# Oryza sativa Os01g0856800 protein (Os01g0856800)

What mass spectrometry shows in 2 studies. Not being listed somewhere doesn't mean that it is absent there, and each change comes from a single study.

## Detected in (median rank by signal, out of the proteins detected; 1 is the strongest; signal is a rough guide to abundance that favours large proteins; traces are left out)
shoot  #2500 of 4300 (1 study)
shoot (Oryza sativa with Rhizoctonia solani)  #2600 of 4300 (1 study)
leaf  #3300 of 6200 (1 study)